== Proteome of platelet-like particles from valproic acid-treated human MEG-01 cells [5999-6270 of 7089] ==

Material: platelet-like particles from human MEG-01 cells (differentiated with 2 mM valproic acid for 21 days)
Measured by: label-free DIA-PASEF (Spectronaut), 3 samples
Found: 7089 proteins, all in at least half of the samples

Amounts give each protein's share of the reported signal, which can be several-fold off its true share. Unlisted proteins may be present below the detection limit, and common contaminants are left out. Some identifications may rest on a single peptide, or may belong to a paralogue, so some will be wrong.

C5orf22 UPF0489 protein C5orf22 [Q49AR2]	7 ppm
HTRA1 Serine protease HTRA1 [Q92743]	7 ppm
HAUS1 HAUS augmin-like complex subunit 1 [Q96CS2]	7 ppm
SZT2 KICSTOR complex protein SZT2 [Q5T011]	7 ppm
SLC25A26 Mitochondrial S-adenosylmethionine carrier protein [Q70HW3]	7 ppm
CHAC2 Glutathione-specific gamma-glutamylcyclotransferase 2 [Q8WUX2]	7 ppm
SERGEF Secretion-regulating guanine nucleotide exchange factor [Q9UGK8]	7 ppm
EMB Embigin [Q6PCB8]	7 ppm
WDR20 WD repeat-containing protein 20 [Q8TBZ3]	7 ppm
RRP36 Ribosomal RNA processing protein 36 homolog [Q96EU6]	7 ppm
C9orf72 Guanine nucleotide exchange factor C9orf72 [Q96LT7]	6.9 ppm
REL Proto-oncogene c-Rel [Q04864]	6.9 ppm
NR2C2 Nuclear receptor subfamily 2 group C member 2 [P49116]	6.9 ppm
MTRFR Mitochondrial translation release factor in rescue [Q9H3J6]	6.9 ppm
NAA38 N-alpha-acetyltransferase 38, NatC auxiliary subunit [Q9BRA0]	6.9 ppm
IRF2BP2 Interferon regulatory factor 2-binding protein 2 [Q7Z5L9]	6.9 ppm
MAGEA1 Melanoma-associated antigen 1 [P43355]	6.9 ppm
UBR3 E3 ubiquitin-protein ligase UBR3 [Q6ZT12]	6.9 ppm
STK11 Serine/threonine-protein kinase STK11 [Q15831]	6.9 ppm
ZFAND6 AN1-type zinc finger protein 6 [Q6FIF0]	6.9 ppm
TATDN3 Deoxyribonuclease TATDN3 [Q17R31]	6.9 ppm
MORF4L2 Mortality factor 4-like protein 2 [Q15014]	6.9 ppm
ZNF622 Cytoplasmic 60S subunit biogenesis factor ZNF622 [Q969S3]	6.9 ppm
SARG Specifically androgen-regulated gene protein [Q9BW04]	6.9 ppm
COQ10B Coenzyme Q-binding protein COQ10 homolog B, mitochondrial [Q9H8M1]	6.9 ppm
KCTD2 BTB/POZ domain-containing protein KCTD2 [Q14681]	6.9 ppm
ARID1B AT-rich interactive domain-containing protein 1B [Q8NFD5]	6.9 ppm
EIF4ENIF1 Eukaryotic translation initiation factor 4E transporter [Q9NRA8]	6.9 ppm
H6PD GDH/6PGL endoplasmic bifunctional protein [O95479]	6.9 ppm
PYM1 Partner of Y14 and mago [Q9BRP8]	6.9 ppm
PRKAB2 5'-AMP-activated protein kinase subunit beta-2 [O43741]	6.9 ppm
FCGR1BP Putative high affinity immunoglobulin gamma Fc receptor IB [Q92637]	6.8 ppm
GLRX Glutaredoxin-1 [P35754]	6.8 ppm
CSTF2T Cleavage stimulation factor subunit 2 tau variant [Q9H0L4]	6.8 ppm
PXK PX domain-containing protein kinase-like protein [Q7Z7A4]	6.8 ppm
FANCI Fanconi anemia group I protein [Q9NVI1]	6.8 ppm
EFCAB14 EF-hand calcium-binding domain-containing protein 14 [O75071]	6.8 ppm
USP31 Ubiquitin carboxyl-terminal hydrolase 31 [Q70CQ4]	6.8 ppm
TTF2 Transcription termination factor 2 [Q9UNY4]	6.8 ppm
IFT22 Intraflagellar transport protein 22 homolog [Q9H7X7]	6.8 ppm
SMPDL3A Cyclic GMP-AMP phosphodiesterase SMPDL3A [Q92484]	6.8 ppm
SHTN1 Shootin-1 [A0MZ66]	6.8 ppm
PSD4 PH and SEC7 domain-containing protein 4 [Q8NDX1]	6.8 ppm
ACP6 Lysophosphatidic acid phosphatase type 6 [Q9NPH0]	6.8 ppm
PCIF1 mRNA (2'-O-methyladenosine-N(6)-)-methyltransferase [Q9H4Z3]	6.8 ppm
P2RX7 P2X purinoceptor 7 [Q99572]	6.8 ppm
TMTC3 Protein O-mannosyl-transferase TMTC3 [Q6ZXV5]	6.8 ppm
SLC39A6 Zinc transporter ZIP6 [Q13433]	6.8 ppm
COMMD7 COMM domain-containing protein 7 [Q86VX2]	6.8 ppm
SMIM24 Small integral membrane protein 24 [O75264]	6.8 ppm
SPP1 Osteopontin [P10451]	6.8 ppm
APOBEC3F DNA dC->dU-editing enzyme APOBEC-3F [Q8IUX4]	6.8 ppm
DHRS11 Dehydrogenase/reductase SDR family member 11 [Q6UWP2]	6.8 ppm
LIMCH1 LIM and calponin homology domains-containing protein 1 [Q9UPQ0]	6.7 ppm
DDX55 ATP-dependent RNA helicase DDX55 [Q8NHQ9]	6.7 ppm
RCOR3 REST corepressor 3 [Q9P2K3]	6.7 ppm
LZIC Protein LZIC [Q8WZA0]	6.7 ppm
TRAPPC14 Trafficking protein particle complex subunit 14 [Q8WVR3]	6.7 ppm
MAX Protein max [P61244]	6.7 ppm
SMAD5 Mothers against decapentaplegic homolog 5 [Q99717]	6.7 ppm
GUCY1B1 Guanylate cyclase soluble subunit beta-1 [Q02153]	6.7 ppm
C1orf50 Uncharacterized protein C1orf50 [Q9BV19]	6.7 ppm
LHPP Phospholysine phosphohistidine inorganic pyrophosphate phosphatase [Q9H008]	6.7 ppm
WDR41 WD repeat-containing protein 41 [Q9HAD4]	6.7 ppm
FRMPD4 FERM and PDZ domain-containing protein 4 [Q14CM0]	6.7 ppm
RPS19BP1 Active regulator of SIRT1 [Q86WX3]	6.7 ppm
TMUB1 Transmembrane and ubiquitin-like domain-containing protein 1 [Q9BVT8]	6.7 ppm
TMEM177 Transmembrane protein 177 [Q53S58]	6.7 ppm
INO80 Chromatin-remodeling ATPase INO80 [Q9ULG1]	6.7 ppm
MAN2C1 Alpha-mannosidase 2C1 [Q9NTJ4]	6.7 ppm
NANP N-acylneuraminate-9-phosphatase [Q8TBE9]	6.7 ppm
ZNF346 Zinc finger protein 346 [Q9UL40]	6.7 ppm
ALKBH6 Probable RNA/DNA demethylase ALKBH6 [Q3KRA9]	6.7 ppm
SLC23A2 Solute carrier family 23 member 2 [Q9UGH3]	6.7 ppm
EGFL7 Epidermal growth factor-like protein 7 [Q9UHF1]	6.7 ppm
FAM117A Protein FAM117A [Q9C073]	6.7 ppm
ZEB2 Zinc finger E-box-binding homeobox 2 [O60315]	6.7 ppm
ZNF593 Zinc finger protein 593 [O00488]	6.7 ppm
MON1B Vacuolar fusion protein MON1 homolog B [Q7L1V2]	6.6 ppm
RHPN2 Rhophilin-2 [Q8IUC4]	6.6 ppm
ARFGAP3 ADP-ribosylation factor GTPase-activating protein 3 [Q9NP61]	6.6 ppm
ZNF24 Zinc finger protein 24 [P17028]	6.6 ppm
SFXN5 Sideroflexin-5 [Q8TD22]	6.6 ppm
SCAP Sterol regulatory element-binding protein cleavage-activating protein [Q12770]	6.6 ppm
ADAT3 Probable inactive tRNA-specific adenosine deaminase-like protein 3 [Q96EY9]	6.6 ppm
GZMB Granzyme B [P10144]	6.6 ppm
COX16 Cytochrome c oxidase assembly protein COX16 homolog, mitochondrial [Q9P0S2]	6.6 ppm
CIB1 Calcium and integrin-binding protein 1 [Q99828]	6.6 ppm
MCUB Calcium uniporter regulatory subunit MCUb, mitochondrial [Q9NWR8]	6.5 ppm
MPG DNA-3-methyladenine glycosylase [P29372]	6.5 ppm
OASL 2'-5'-oligoadenylate synthase-like protein [Q15646]	6.5 ppm
COMMD10 COMM domain-containing protein 10 [Q9Y6G5]	6.5 ppm
ERCC4 DNA repair endonuclease XPF [Q92889]	6.5 ppm
TMEM126B Complex I assembly factor TMEM126B, mitochondrial [Q8IUX1]	6.5 ppm
COL1A2 Collagen alpha-2(I) chain [P08123]	6.5 ppm
MGAT4B Alpha-1,3-mannosyl-glycoprotein 4-beta-N-acetylglucosaminyltransferase B [Q9UQ53]	6.5 ppm
ECM1 Extracellular matrix protein 1 [Q16610]	6.5 ppm
RNASEH2B Ribonuclease H2 subunit B [Q5TBB1]	6.5 ppm
RASSF8 Ras association domain-containing protein 8 [Q8NHQ8]	6.5 ppm
WDR89 WD repeat-containing protein 89 [Q96FK6]	6.5 ppm
KCTD21 BTB/POZ domain-containing protein KCTD21 [Q4G0X4]	6.5 ppm
CUL9 Cullin-9 [Q8IWT3]	6.5 ppm
TESK2 Dual specificity testis-specific protein kinase 2 [Q96S53]	6.5 ppm
DPM3 Dolichol-phosphate mannosyltransferase subunit 3 [Q9P2X0]	6.5 ppm
KLC3 Kinesin light chain 3 [Q6P597]	6.5 ppm
FGFR1OP2 FGFR1 oncogene partner 2 [Q9NVK5]	6.5 ppm
HMCES Abasic site processing protein HMCES [Q96FZ2]	6.5 ppm
SMAD3 Mothers against decapentaplegic homolog 3 [P84022]	6.5 ppm
PPP1R11 E3 ubiquitin-protein ligase PPP1R11 [O60927]	6.5 ppm
SLC4A10 Sodium-driven chloride bicarbonate exchanger [Q6U841]	6.5 ppm
NUDT8 Mitochondrial coenzyme A diphosphatase NUDT8 [Q8WV74]	6.5 ppm
SLC2A13 Proton myo-inositol cotransporter [Q96QE2]	6.5 ppm
PDCL Phosducin-like protein [Q13371]	6.4 ppm
IFT122 Intraflagellar transport protein 122 homolog [Q9HBG6]	6.4 ppm
CR1 Complement receptor type 1 [P17927]	6.4 ppm
PDE5A cGMP-specific 3',5'-cyclic phosphodiesterase [O76074]	6.4 ppm
GRK1 Rhodopsin kinase GRK1 [Q15835]	6.4 ppm
AOC3 Amine oxidase [copper-containing] 3 [Q16853]	6.4 ppm
USP9Y Ubiquitin carboxyl-terminal hydrolase 9Y [O00507]	6.4 ppm
FMC1 Protein FMC1 homolog [Q96HJ9]	6.4 ppm
KYAT1 Kynurenine--oxoglutarate transaminase 1 [Q16773]	6.4 ppm
TOP3A DNA topoisomerase 3-alpha [Q13472]	6.4 ppm
WNT11 Protein Wnt-11 [O96014]	6.4 ppm
EIF4H Eukaryotic translation initiation factor 4H [Q15056]	6.4 ppm
GLTP Glycolipid transfer protein [Q9NZD2]	6.3 ppm
IL2RA Interleukin-2 receptor subunit alpha [P01589]	6.3 ppm
BLTP3B Bridge-like lipid transfer protein family member 3B [A0JNW5]	6.3 ppm
AURKA Aurora kinase A [O14965]	6.3 ppm
EMSY BRCA2-interacting transcriptional repressor EMSY [Q7Z589]	6.3 ppm
HERC5 E3 ISG15--protein ligase HERC5 [Q9UII4]	6.3 ppm
USE1 Vesicle transport protein USE1 [Q9NZ43]	6.3 ppm
FAS Tumor necrosis factor receptor superfamily member 6 [P25445]	6.3 ppm
LRSAM1 E3 ubiquitin-protein ligase LRSAM1 [Q6UWE0]	6.3 ppm
KAT7 Histone acetyltransferase KAT7 [O95251]	6.3 ppm
F2R Proteinase-activated receptor 1 [P25116]	6.3 ppm
SPAG1 Sperm-associated antigen 1 [Q07617]	6.3 ppm
FARP2 FERM, ARHGEF and pleckstrin domain-containing protein 2 [O94887]	6.3 ppm
CD93 Complement component C1q receptor [Q9NPY3]	6.3 ppm
MAT1A S-adenosylmethionine synthase isoform type-1 [Q00266]	6.3 ppm
LOXL3 Lysyl oxidase homolog 3 [P58215]	6.3 ppm
FPGS Folylpolyglutamate synthase, mitochondrial [Q05932]	6.3 ppm
SEMA3C Semaphorin-3C [Q99985]	6.3 ppm
PLXNA4 Plexin-A4 [Q9HCM2]	6.2 ppm
MDGA1 MAM domain-containing glycosylphosphatidylinositol anchor protein 1 [Q8NFP4]	6.2 ppm
MRPL33 Large ribosomal subunit protein bL33m [O75394]	6.2 ppm
TCF25 Ribosome quality control complex subunit TCF25 [Q9BQ70]	6.2 ppm
CA5B Carbonic anhydrase 5B, mitochondrial [Q9Y2D0]	6.2 ppm
TNC Tenascin [P24821]	6.2 ppm
ABLIM1 Actin-binding LIM protein 1 [O14639]	6.2 ppm
MAP1A Microtubule-associated protein 1A [P78559]	6.2 ppm
NKD2 Protein naked cuticle homolog 2 [Q969F2]	6.2 ppm
ARHGAP10 Rho GTPase-activating protein 10 [A1A4S6]	6.2 ppm
ACSL6 Long-chain-fatty-acid--CoA ligase 6 [Q9UKU0]	6.2 ppm
ARHGEF9 Rho guanine nucleotide exchange factor 9 [O43307]	6.2 ppm
CDC42EP4 Cdc42 effector protein 4 [Q9H3Q1]	6.2 ppm
CDC20 Cell division cycle protein 20 homolog [Q12834]	6.2 ppm
TTC39B Tetratricopeptide repeat protein 39B [Q5VTQ0]	6.2 ppm
RPUSD3 Mitochondrial mRNA pseudouridine synthase RPUSD3 [Q6P087]	6.2 ppm
ZNF592 Zinc finger protein 592 [Q92610]	6.2 ppm
CCND3 G1/S-specific cyclin-D3 [P30281]	6.2 ppm
EGFR Epidermal growth factor receptor [P00533]	6.2 ppm
N4BP2L1 NEDD4-binding protein 2-like 1 [Q5TBK1]	6.2 ppm
RNF170 E3 ubiquitin-protein ligase RNF170 [Q96K19]	6.1 ppm
DPF3 Zinc finger protein DPF3 [Q92784]	6.1 ppm
SHANK3 SH3 and multiple ankyrin repeat domains protein 3 [Q9BYB0]	6.1 ppm
TRRAP Transformation/transcription domain-associated protein [Q9Y4A5]	6.1 ppm
ZER1 Protein zer-1 homolog [Q7Z7L7]	6.1 ppm
CHN1 N-chimaerin [P15882]	6.1 ppm
SPATS2L SPATS2-like protein [Q9NUQ6]	6.1 ppm
KCTD5 BTB/POZ domain-containing protein KCTD5 [Q9NXV2]	6.1 ppm
PDCD2L Programmed cell death protein 2-like [Q9BRP1]	6.1 ppm
PAG1 Phosphoprotein associated with glycosphingolipid-enriched microdomains 1 [Q9NWQ8]	6.1 ppm
ZNF521 Zinc finger protein 521 [Q96K83]	6.1 ppm
RCHY1 RING finger and CHY zinc finger domain-containing protein 1 [Q96PM5]	6.1 ppm
C2CD2 C2 domain-containing protein 2 [Q9Y426]	6.1 ppm
ELF1 ETS-related transcription factor Elf-1 [P32519]	6.1 ppm
PTPN5 Tyrosine-protein phosphatase non-receptor type 5 [P54829]	6.1 ppm
CTDSP2 Carboxy-terminal domain RNA polymerase II polypeptide A small phosphatase 2 [O14595]	6.1 ppm
IGFBP5 Insulin-like growth factor-binding protein 5 [P24593]	6.1 ppm
CDK2AP1/CDK2AP2 Cyclin-dependent kinase 2-associated protein 1 [O14519]	6.1 ppm
PRMT3 Protein arginine N-methyltransferase 3 [O60678]	6.1 ppm
NLK Serine/threonine-protein kinase NLK [Q9UBE8]	6.1 ppm
CALCRL Calcitonin gene-related peptide type 1 receptor [Q16602]	6.1 ppm
INTS14 Integrator complex subunit 14 [Q96SY0]	6 ppm
L3MBTL3 Lethal(3)malignant brain tumor-like protein 3 [Q96JM7]	6 ppm
GBP7 Guanylate-binding protein 7 [Q8N8V2]	6 ppm
D2HGDH D-2-hydroxyglutarate dehydrogenase, mitochondrial [Q8N465]	6 ppm
AFAP1 Actin filament-associated protein 1 [Q8N556]	6 ppm
CGN Cingulin [Q9P2M7]	6 ppm
MED7 Mediator of RNA polymerase II transcription subunit 7 [O43513]	6 ppm
DDHD1 Phospholipase DDHD1 [Q8NEL9]	6 ppm
ST8SIA4 CMP-N-acetylneuraminate-poly-alpha-2,8-sialyltransferase [Q92187]	6 ppm
SHMT1 Serine hydroxymethyltransferase, cytosolic [P34896]	6 ppm
TMEM120B Transmembrane protein 120B [A0PK00]	6 ppm
GGA3 ADP-ribosylation factor-binding protein GGA3 [Q9NZ52]	6 ppm
NIPA1 Magnesium transporter NIPA1 [Q7RTP0]	6 ppm
CDH13 Cadherin-13 [P55290]	6 ppm
LMF2 Lipase maturation factor 2 [Q9BU23]	5.9 ppm
PAQR3 Progestin and adipoQ receptor family member 3 [Q6TCH7]	5.9 ppm
ALCAM CD166 antigen [Q13740]	5.9 ppm
VEZT Vezatin [Q9HBM0]	5.9 ppm
P2RX4 P2X purinoceptor 4 [Q99571]	5.9 ppm
IQCB1 IQ calmodulin-binding motif-containing protein 1 [Q15051]	5.9 ppm
SNX16 Sorting nexin-16 [P57768]	5.9 ppm
MUC7 Mucin-7 [Q8TAX7]	5.9 ppm
RHBDD2 Rhomboid domain-containing protein 2 [Q6NTF9]	5.9 ppm
VCPKMT Protein N-lysine methyltransferase METTL21D [Q9H867]	5.9 ppm
SLC39A10 Zinc transporter ZIP10 [Q9ULF5]	5.9 ppm
WDHD1 WD repeat and HMG-box DNA-binding protein 1 [O75717]	5.9 ppm
UGGT2 UDP-glucose:glycoprotein glucosyltransferase 2 [Q9NYU1]	5.9 ppm
SCAF1 Splicing factor, arginine/serine-rich 19 [Q9H7N4]	5.9 ppm
MBNL2 Muscleblind-like protein 2 [Q5VZF2]	5.9 ppm
FBXL6 F-box/LRR-repeat protein 6 [Q8N531]	5.9 ppm
C2orf88 Small membrane A-kinase anchor protein [Q9BSF0]	5.9 ppm
PTP4A3 Protein tyrosine phosphatase type IVA 3 [O75365]	5.9 ppm
MTURN Maturin [Q8N3F0]	5.9 ppm
ZMYM4 Zinc finger MYM-type protein 4 [Q5VZL5]	5.9 ppm
LIMK1 LIM domain kinase 1 [P53667]	5.9 ppm
POLR2J/POLR2J2/POLR2J3 DNA-directed RNA polymerase II subunit RPB11-a [P52435]	5.9 ppm
RHBDD1 Rhomboid-related protein 4 [Q8TEB9]	5.8 ppm
F8 Coagulation factor VIII [P00451]	5.8 ppm
GRB10 Growth factor receptor-bound protein 10 [Q13322]	5.8 ppm
ANGEL1 Protein angel homolog 1 [Q9UNK9]	5.8 ppm
COQ8B Atypical kinase COQ8B, mitochondrial [Q96D53]	5.8 ppm
GNB5 Guanine nucleotide-binding protein subunit beta-5 [O14775]	5.8 ppm
WFS1 Wolframin [O76024]	5.8 ppm
TRMT61B tRNA (adenine(58)-N(1))-methyltransferase, mitochondrial [Q9BVS5]	5.8 ppm
PEX6 Peroxisomal ATPase PEX6 [Q13608]	5.8 ppm
HPGDS Hematopoietic prostaglandin D synthase [O60760]	5.8 ppm
MBD1 Methyl-CpG-binding domain protein 1 [Q9UIS9]	5.8 ppm
IGFL2 Insulin growth factor-like family member 2 [Q6UWQ7]	5.8 ppm
TMEM179B Transmembrane protein 179B [Q7Z7N9]	5.8 ppm
CHAF1B Chromatin assembly factor 1 subunit B [Q13112]	5.8 ppm
TRMT1L tRNA (guanine(27)-N(2))-dimethyltransferase [Q7Z2T5]	5.8 ppm
TDP2 Tyrosyl-DNA phosphodiesterase 2 [O95551]	5.8 ppm
APBA2 Amyloid-beta A4 precursor protein-binding family A member 2 [Q99767]	5.8 ppm
DENND6A Protein DENND6A [Q8IWF6]	5.8 ppm
RPS6KA5 Ribosomal protein S6 kinase alpha-5 [O75582]	5.8 ppm
RILP Rab-interacting lysosomal protein [Q96NA2]	5.7 ppm
TMEM50A Transmembrane protein 50A [O95807]	5.7 ppm
TMEM63C Osmosensitive cation channel TMEM63C [Q9P1W3]	5.7 ppm
EPB41L1 Band 4.1-like protein 1 [Q9H4G0]	5.7 ppm
MINDY2 Ubiquitin carboxyl-terminal hydrolase MINDY-2 [Q8NBR6]	5.7 ppm
USP16 Ubiquitin carboxyl-terminal hydrolase 16 [Q9Y5T5]	5.7 ppm
VMA12 Vacuolar ATPase assembly protein VMA12 [Q8N511]	5.7 ppm
ENTPD1 Ectonucleoside triphosphate diphosphohydrolase 1 [P49961]	5.7 ppm
ARID4A AT-rich interactive domain-containing protein 4A [P29374]	5.7 ppm
NHLRC3 NHL repeat-containing protein 3 [Q5JS37]	5.7 ppm
OBSL1 Obscurin-like protein 1 [O75147]	5.7 ppm
NPRL3 GATOR1 complex protein NPRL3 [Q12980]	5.7 ppm
NRBP2 Nuclear receptor-binding protein 2 [Q9NSY0]	5.7 ppm
RMDN2 Regulator of microtubule dynamics protein 2 [Q96LZ7]	5.7 ppm
ARL6IP4 ADP-ribosylation factor-like protein 6-interacting protein 4 [Q66PJ3]	5.7 ppm
ZNHIT2 Zinc finger HIT domain-containing protein 2 [Q9UHR6]	5.7 ppm
PPP1R13B Apoptosis-stimulating of p53 protein 1 [Q96KQ4]	5.7 ppm
CKAP4 Cytoskeleton-associated protein 4 [Q07065]	5.7 ppm
CEP43 Centrosomal protein 43 [O95684]	5.7 ppm
TRIM56 E3 ubiquitin-protein ligase TRIM56 [Q9BRZ2]	5.7 ppm
TNKS/TNKS2 Poly [ADP-ribose] polymerase tankyrase-1 [O95271]	5.7 ppm
KBTBD2 Kelch repeat and BTB domain-containing protein 2 [Q8IY47]	5.6 ppm
GATAD2B Transcriptional repressor p66-beta [Q8WXI9]	5.6 ppm
TXNDC11 Thioredoxin domain-containing protein 11 [Q6PKC3]	5.6 ppm
RAB3A Ras-related protein Rab-3A [P20336]	5.6 ppm
CBR4 3-oxoacyl-[acyl-carrier-protein] reductase [Q8N4T8]	5.6 ppm
ATP7A Copper-transporting ATPase 1 [Q04656]	5.6 ppm
FIG4 Polyphosphoinositide phosphatase [Q92562]	5.6 ppm
STARD4 StAR-related lipid transfer protein 4 [Q96DR4]	5.6 ppm
SPANXB1 Sperm protein associated with the nucleus on the X chromosome B1 [Q9NS25]	5.6 ppm
CPNE4 Copine-4 [Q96A23]	5.6 ppm
RAB3B Ras-related protein Rab-3B [P20337]	5.6 ppm
RBSN Rabenosyn-5 [Q9H1K0]	5.6 ppm
KIF7 Kinesin-like protein KIF7 [Q2M1P5]	5.6 ppm